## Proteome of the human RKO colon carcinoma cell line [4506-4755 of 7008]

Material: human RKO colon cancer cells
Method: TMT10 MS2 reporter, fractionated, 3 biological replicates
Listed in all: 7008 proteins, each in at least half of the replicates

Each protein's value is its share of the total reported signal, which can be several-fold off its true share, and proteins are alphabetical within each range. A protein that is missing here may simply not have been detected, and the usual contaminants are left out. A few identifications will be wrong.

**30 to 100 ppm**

| Gene name | Accession | Protein |
| --- | --- | --- |
| AACS | Q86V21 | Acetoacetyl-CoA synthetase |
| AAGAB | Q6PD74 | Alpha- and gamma-adaptin-binding protein p34 |
| ABCB10 | Q9NRK6 | ATP-binding cassette sub-family B member 10, mitochondrial |
| ABHD10 | Q9NUJ1 | Palmitoyl-protein thioesterase ABHD10, mitochondrial |
| ABHD17B | Q5VST6 | Alpha/beta hydrolase domain-containing protein 17B |
| ABHD6 | Q9BV23 | Monoacylglycerol lipase ABHD6 |
| ABI2 | Q9NYB9 | Abl interactor 2 |
| ACD | Q96AP0 | Adrenocortical dysplasia protein homolog |
| ADGRE5 | P48960 | Adhesion G protein-coupled receptor E5 |
| ADNP2 | Q6IQ32 | Activity-dependent neuroprotector homeobox protein 2 |
| AFTPH | Q6ULP2 | Aftiphilin |
| AGO1 | Q9UL18 | Protein argonaute-1 |
| ALCAM | Q13740 | CD166 antigen |
| ANAPC16 | Q96DE5 | Anaphase-promoting complex subunit 16 |
| ANKRD16 | Q6P6B7 | Ankyrin repeat domain-containing protein 16 |
| ANO10 | Q9NW15 | Anoctamin-10 |
| ARFIP2 | P53365 | Arfaptin-2 |
| ARL14EP | Q8N8R7 | ARL14 effector protein |
| ARPP19 | P56211 | cAMP-regulated phosphoprotein 19 |
| ARVCF | O00192 | Splicing regulator ARVCF |
| ATG13 | O75143 | Autophagy-related protein 13 |
| ATP13A3 | Q9H7F0 | Polyamine-transporting ATPase 13A3 |
| ATP1B1 | P05026 | Sodium/potassium-transporting ATPase subunit beta-1 |
| BCL7A | Q4VC05 | B-cell CLL/lymphoma 7 protein family member A |
| BECN1 | Q14457 | Beclin-1 |
| BIRC5 | O15392 | Baculoviral IAP repeat-containing protein 5 |
| BLTP2 | Q14667 | Bridge-like lipid transfer protein family member 2 |
| BORCS5 | Q969J3 | BLOC-1-related complex subunit 5 |
| BRCC3 | P46736 | Lys-63-specific deubiquitinase BRCC36 |
| BRMS1L | Q5PSV4 | Breast cancer metastasis-suppressor 1-like protein |
| C18orf21 | Q32NC0 | UPF0711 protein C18orf21 |
| C5orf24 | Q7Z6I8 | UPF0461 protein C5orf24 |
| CADM4 | Q8NFZ8 | Cell adhesion molecule 4 |
| CENPT | Q96BT3 | Centromere protein T |
| CFAP36 | Q96G28 | Cilia- and flagella-associated protein 36 |
| CHEK2 | O96017 | Serine/threonine-protein kinase Chk2 |
| CHID1 | Q9BWS9 | Chitinase domain-containing protein 1 |
| CKAP2L | Q8IYA6 | Cytoskeleton-associated protein 2-like |
| CMTM6 | Q9NX76 | CKLF-like MARVEL transmembrane domain-containing protein 6 |
| COBL | O75128 | Protein cordon-bleu |
| COMMD10 | Q9Y6G5 | COMM domain-containing protein 10 |
| COX7C | P15954 | Cytochrome c oxidase subunit 7C, mitochondrial |
| CPAP | Q9HC77 | Centrosomal P4.1-associated protein |
| CRACD | Q6ZU35 | Capping protein-inhibiting regulator of actin dynamics |
| CTNNAL1 | Q9UBT7 | Alpha-catulin |
| DAG1 | Q14118 | Dystroglycan 1 |
| DAP | P51397 | Death-associated protein 1 |
| DDAH2 | O95865 | Putative hydrolase DDAH2 |
| DHPS | P49366 | Deoxyhypusine synthase |
| DMAC2 | Q9NW81 | Distal membrane-arm assembly complex protein 2 |
| DMXL1 | Q9Y485 | DmX-like protein 1 |
| DPF2 | Q92785 | Zinc finger protein ubi-d4 |
| DUS1L | Q6P1R4 | tRNA-dihydrouridine(16/17) synthase [NAD(P)(+)]-like |
| DYNLL1 | P63167 | Dynein light chain 1, cytoplasmic |
| E2F5 | Q15329 | Transcription factor E2F5 |
| ELOA | Q14241 | Elongin-A |
| EMC7 | Q9NPA0 | Endoplasmic reticulum membrane protein complex subunit 7 |
| EML2 | O95834 | Echinoderm microtubule-associated protein-like 2 |
| ENTPD2 | Q9Y5L3 | Ectonucleoside triphosphate diphosphohydrolase 2 |
| EPN2 | O95208 | Epsin-2 |
| ERAL1 | O75616 | GTPase Era, mitochondrial |
| ERGIC2 | Q96RQ1 | Endoplasmic reticulum-Golgi intermediate compartment protein 2 |
| ESS2 | Q96DF8 | Splicing factor ESS-2 homolog |
| FAM133B | Q5BKY9 | Protein FAM133B |
| FAM98A | Q8NCA5 | Protein FAM98A |
| FAU | P62861 | Ubiquitin-like FUBI-ribosomal protein eS30 fusion protein |
| FBXW11 | Q9UKB1 | F-box/WD repeat-containing protein 11 |
| FIG4 | Q92562 | Polyphosphoinositide phosphatase |
| FNTA | P49354 | Protein farnesyltransferase/geranylgeranyltransferase type-1 subunit alpha |
| FOCAD | Q5VW36 | Focadhesin |
| G0S2 | P27469 | G0/G1 switch protein 2 |
| GAN | Q9H2C0 | Gigaxonin |
| GCAT | O75600 | 2-amino-3-ketobutyrate coenzyme A ligase, mitochondrial |
| GFPT2 | O94808 | Glutamine--fructose-6-phosphate aminotransferase [isomerizing] 2 |
| GGA3 | Q9NZ52 | ADP-ribosylation factor-binding protein GGA3 |
| GINM1 | Q9NU53 | Glycoprotein integral membrane protein 1 |
| GNAQ | P50148 | Guanine nucleotide-binding protein G(q) subunit alpha |
| GNB1L | Q9BYB4 | Guanine nucleotide-binding protein subunit beta-like protein 1 |
| GPR107 | Q5VW38 | Protein GPR107 |
| GPSM1 | Q86YR5 | G-protein-signaling modulator 1 |
| GPX8 | Q8TED1 | Probable glutathione peroxidase 8 |
| GSE1 | Q14687 | Genetic suppressor element 1 |
| GXYLT1 | Q4G148 | Glucoside xylosyltransferase 1 |
| GYG1 | P46976 | Glycogenin-1 |
| HDAC7 | Q8WUI4 | Histone deacetylase 7 |
| HMGA2 | P52926 | High mobility group protein HMGI-C |
| HOOK2 | Q96ED9 | Protein Hook homolog 2 |
| HPS3 | Q969F9 | BLOC-2 complex member HPS3 |
| ING2 | Q9H160 | Inhibitor of growth protein 2 |
| IPPK | Q9H8X2 | Inositol-pentakisphosphate 2-kinase |
| ISCA2 | Q86U28 | Iron-sulfur cluster assembly 2 homolog, mitochondrial |
| JMY | Q8N9B5 | Junction-mediating and -regulatory protein |
| KDM5A | P29375 | Lysine-specific demethylase 5A |
| KIAA2013 | Q8IYS2 | Uncharacterized protein KIAA2013 |
| KLHL9/KLHL13 | Q9P2J3 | Kelch-like protein 9 |
| LACTB | P83111 | Serine beta-lactamase-like protein LACTB, mitochondrial |
| LAGE3 | Q14657 | EKC/KEOPS complex subunit LAGE3 |
| LAMTOR1 | Q6IAA8 | Ragulator complex protein LAMTOR1 |
| LARP1B | Q659C4 | La-related protein 1B |
| LDLRAP1 | Q5SW96 | Low density lipoprotein receptor adapter protein 1 |
| LIN37 | Q96GY3 | Protein lin-37 homolog |
| LRP6 | O75581 | Low-density lipoprotein receptor-related protein 6 |
| LRP8 | Q14114 | Low-density lipoprotein receptor-related protein 8 |
| LRRC45 | Q96CN5 | Leucine-rich repeat-containing protein 45 |
| LSM14B | Q9BX40 | Protein LSM14 homolog B |
| MACROD1 | Q9BQ69 | ADP-ribose glycohydrolase MACROD1 |
| MAN2B1 | O00754 | Lysosomal alpha-mannosidase |
| MAP3K2 | Q9Y2U5 | Mitogen-activated protein kinase kinase kinase 2 |
| MAPK1IP1L | Q8NDC0 | MAPK-interacting and spindle-stabilizing protein-like |
| MBD1 | Q9UIS9 | Methyl-CpG-binding domain protein 1 |
| MBD4 | O95243 | Methyl-CpG-binding domain protein 4 |
| MCL1 | Q07820 | Induced myeloid leukemia cell differentiation protein Mcl-1 |
| MED11 | Q9P086 | Mediator of RNA polymerase II transcription subunit 11 |
| MED4 | Q9NPJ6 | Mediator of RNA polymerase II transcription subunit 4 |
| MELK | Q14680 | Maternal embryonic leucine zipper kinase |
| MON1B | Q7L1V2 | Vacuolar fusion protein MON1 homolog B |
| MPI | P34949 | Mannose-6-phosphate isomerase |
| MRPL16 | Q9NX20 | Large ribosomal subunit protein uL16m |
| MRPL2 | Q5T653 | Large ribosomal subunit protein uL2m |
| MRPL22 | Q9NWU5 | Large ribosomal subunit protein uL22m |
| MRPL32 | Q9BYC8 | Large ribosomal subunit protein bL32m |
| MRPL57 | Q9BQC6 | Large ribosomal subunit protein mL63 |
| MRTFB | Q9ULH7 | Myocardin-related transcription factor B |
| MSTO1 | Q9BUK6 | Protein misato homolog 1 |
| MTMR10 | Q9NXD2 | Myotubularin-related protein 10 |
| MTRR | Q9UBK8 | Methionine synthase reductase |
| MYL6B | P14649 | Myosin light chain 6B |
| MYO5C | Q9NQX4 | Unconventional myosin-Vc |
| MZT2B/MZT2A | Q6NZ67 | Mitotic-spindle organizing protein 2B |
| NAA20 | P61599 | N-alpha-acetyltransferase 20 |
| NCK2 | O43639 | Cytoplasmic protein NCK2 |
| NCOR1 | O75376 | Nuclear receptor corepressor 1 |
| NDUFAF3 | Q9BU61 | NADH dehydrogenase [ubiquinone] 1 alpha subcomplex assembly factor 3 |
| NDUFAF7 | Q7L592 | Protein arginine methyltransferase NDUFAF7, mitochondrial |
| NDUFB11 | Q9NX14 | NADH dehydrogenase [ubiquinone] 1 beta subcomplex subunit 11, mitochondrial |
| NDUFV3 | P56181 | NADH dehydrogenase [ubiquinone] flavoprotein 3, mitochondrial |
| NEIL2 | Q969S2 | Endonuclease 8-like 2 |
| NEK1 | Q96PY6 | Serine/threonine-protein kinase Nek1 |
| NEK3 | P51956 | Serine/threonine-protein kinase Nek3 |
| NME7 | Q9Y5B8 | Nucleoside diphosphate kinase homolog 7 |
| NR2C2AP | Q86WQ0 | Nuclear receptor 2C2-associated protein |
| NRGN | Q92686 | Neurogranin |
| NUBP1 | P53384 | Cytosolic Fe-S cluster assembly factor NUBP1 |
| ORMDL3 | Q8N138 | ORM1-like protein 3 |
| OSBPL5 | Q9H0X9 | Oxysterol-binding protein-related protein 5 |
| OSGEP | Q9NPF4 | tRNA N6-adenosine threonylcarbamoyltransferase |
| PAIP2 | Q9BPZ3 | Polyadenylate-binding protein-interacting protein 2 |
| PAPSS2 | O95340 | Bifunctional 3'-phosphoadenosine 5'-phosphosulfate synthase 2 |
| PC | P11498 | Pyruvate carboxylase, mitochondrial |
| PDF | Q9HBH1 | Peptide deformylase, mitochondrial |
| PEAK1 | Q9H792 | Inactive tyrosine-protein kinase PEAK1 |
| PEX11B | O96011 | Peroxisomal membrane protein 11B |
| PEX3 | P56589 | Peroxisomal biogenesis factor 3 |
| PGRMC2 | O15173 | Membrane-associated progesterone receptor component 2 |
| PHC3 | Q8NDX5 | Polyhomeotic-like protein 3 |
| PIK3CA | P42336 | Phosphatidylinositol 4,5-bisphosphate 3-kinase catalytic subunit alpha isoform |
| PIPSL | A2A3N6 | Putative PIP5K1A and PSMD4-like protein |
| PLBD2 | Q8NHP8 | Putative phospholipase B-like 2 |
| PLIN2 | Q99541 | Perilipin-2 |
| PLXNA1 | Q9UIW2 | Plexin-A1 |
| PNPLA6 | Q8IY17 | Patatin-like phospholipase domain-containing protein 6 |
| POLR1F | Q3B726 | DNA-directed RNA polymerase I subunit RPA43 |
| POLR2I | P36954 | DNA-directed RNA polymerase II subunit RPB9 |
| POLR2K | P53803 | DNA-directed RNA polymerases I, II, and III subunit RPABC4 |
| POLR3C | Q9BUI4 | DNA-directed RNA polymerase III subunit RPC3 |
| POMP | Q9Y244 | Proteasome maturation protein |
| PPP1R21 | Q6ZMI0 | Protein phosphatase 1 regulatory subunit 21 |
| PPP1R8 | Q12972 | Nuclear inhibitor of protein phosphatase 1 |
| PPT1 | P50897 | Palmitoyl-protein thioesterase 1 |
| PRKCE/PRKCH | Q02156 | Protein kinase C epsilon type |
| PRKD2 | Q9BZL6 | Serine/threonine-protein kinase D2 |
| PRMT7 | Q9NVM4 | Protein arginine N-methyltransferase 7 |
| PROSER2 | Q86WR7 | Proline and serine-rich protein 2 |
| PRPF38A | Q8NAV1 | Pre-mRNA-splicing factor 38A |
| PTBP2 | Q9UKA9 | Polypyrimidine tract-binding protein 2 |
| PTGR3 | Q8N4Q0 | Prostaglandin reductase 3 |
| PTP4A2 | Q12974 | Protein tyrosine phosphatase type IVA 2 |
| PUS10 | Q3MIT2 | tRNA pseudouridine synthase Pus10 |
| RAB22A | Q9UL26 | Ras-related protein Rab-22A |
| RAB5B | P61020 | Ras-related protein Rab-5B |
| RALGAPB | Q86X10 | Ral GTPase-activating protein subunit beta |
| RBM23 | Q86U06 | Probable RNA-binding protein 23 |
| RECQL5 | O94762 | ATP-dependent DNA helicase Q5 |
| RER1 | O15258 | Protein RER1 |
| RINT1 | Q6NUQ1 | RAD50-interacting protein 1 |
| RNF10 | Q8N5U6 | E3 ubiquitin-protein ligase RNF10 |
| RNF113A | O15541 | E3 ubiquitin-protein ligase RNF113A |
| RNF114 | Q9Y508 | E3 ubiquitin-protein ligase RNF114 |
| RNPS1 | Q15287 | RNA-binding protein with serine-rich domain 1 |
| RPP25L | Q8N5L8 | Ribonuclease P protein subunit p25-like protein |
| RPS29 | P62273 | Small ribosomal subunit protein uS14 |
| RSAD1 | Q9HA92 | Radical S-adenosyl methionine domain-containing protein 1, mitochondrial |
| RSL24D1 | Q9UHA3 | Probable ribosome biogenesis protein RLP24 |
| SAMD4B | Q5PRF9 | Protein Smaug homolog 2 |
| SCLT1 | Q96NL6 | Sodium channel and clathrin linker 1 |
| SEC63 | Q9UGP8 | Translocation protein SEC63 homolog |
| SEMA4D | Q92854 | Semaphorin-4D |
| SESN2 | P58004 | Sestrin-2 |
| SESTD1 | Q86VW0 | SEC14 domain and spectrin repeat-containing protein 1 |
| SETD6 | Q8TBK2 | N-lysine methyltransferase SETD6 |
| SH3RF1 | Q7Z6J0 | E3 ubiquitin-protein ligase SH3RF1 |
| SKA1 | Q96BD8 | SKA complex subunit 1 |
| SLC12A4 | Q9UP95 | Solute carrier family 12 member 4 |
| SLC25A29 | Q8N8R3 | Mitochondrial basic amino acids transporter |
| SLC7A1 | P30825 | High affinity cationic amino acid transporter 1 |
| SLC7A5 | Q01650 | Large neutral amino acids transporter small subunit 1 |
| SMYD5 | Q6GMV2 | Protein-lysine N-trimethyltransferase SMYD5 |
| SORL1 | Q92673 | Sortilin-related receptor |
| SPDL1 | Q96EA4 | Protein Spindly |
| SREBF2 | Q12772 | Sterol regulatory element-binding protein 2 |
| SRSF8 | Q9BRL6 | Serine/arginine-rich splicing factor 8 |
| SRXN1 | Q9BYN0 | Sulfiredoxin-1 |
| SS18 | Q15532 | Protein SSXT |
| STK25 | O00506 | Serine/threonine-protein kinase 25 |
| STRIP1 | Q5VSL9 | Striatin-interacting protein 1 |
| SUOX | P51687 | Sulfite oxidase, mitochondrial |
| SUV39H1 | O43463 | Histone-lysine N-methyltransferase SUV39H1 |
| TADA1 | Q96BN2 | Transcriptional adapter 1 |
| TAOK3 | Q9H2K8 | Serine/threonine-protein kinase TAO3 |
| TFB1M | Q8WVM0 | Dimethyladenosine transferase 1, mitochondrial |
| TIMM8A | O60220 | Mitochondrial import inner membrane translocase subunit Tim8 A |
| TLCD3A | Q8TBR7 | TLC domain-containing protein 3A |
| TMEM106B | Q9NUM4 | Transmembrane protein 106B |
| TMEM30A | Q9NV96 | Cell cycle control protein 50A |
| TNFRSF10B | O14763 | Tumor necrosis factor receptor superfamily member 10B |
| TOMM20 | Q15388 | Mitochondrial import receptor subunit TOM20 homolog |
| TRAPPC12 | Q8WVT3 | Trafficking protein particle complex subunit 12 |
| TRIM13 | O60858 | E3 ubiquitin-protein ligase TRIM13 |
| TRUB2 | O95900 | Pseudouridylate synthase TRUB2, mitochondrial |
| TTC38 | Q5R3I4 | Tetratricopeptide repeat protein 38 |
| TUBGCP4 | Q9UGJ1 | Gamma-tubulin complex component 4 |
| TWSG1 | Q9GZX9 | Twisted gastrulation protein homolog 1 |
| UBE2R2 | Q712K3 | Ubiquitin-conjugating enzyme E2 R2 |
| VAMP3 | Q15836 | Vesicle-associated membrane protein 3 |
| VKORC1 | Q9BQB6 | Vitamin K epoxide reductase complex subunit 1 |
| WARS2 | Q9UGM6 | Tryptophan--tRNA ligase, mitochondrial |
| WBP4 | O75554 | WW domain-binding protein 4 |
| WDR35 | Q9P2L0 | WD repeat-containing protein 35 |
| WDR81 | Q562E7 | WD repeat-containing protein 81 |
| WIPI2 | Q9Y4P8 | WD repeat domain phosphoinositide-interacting protein 2 |
| YOD1 | Q5VVQ6 | Ubiquitin thioesterase OTU1 |
| ZBTB7A | O95365 | Zinc finger and BTB domain-containing protein 7A |
| ZFYVE26 | Q68DK2 | Zinc finger FYVE domain-containing protein 26 |
| ZNF24 | P17028 | Zinc finger protein 24 |
| ZNF483 | Q8TF39 | Zinc finger protein 483 |
| ZNF581 | Q9P0T4 | Zinc finger protein 581 |
| ZNF687 | Q8N1G0 | Zinc finger protein 687 |
| ZSWIM8 | A7E2V4 | Zinc finger SWIM domain-containing protein 8 |
| ZW10 | O43264 | Centromere/kinetochore protein zw10 homolog |
| ZWILCH | Q9H900 | Protein zwilch homolog |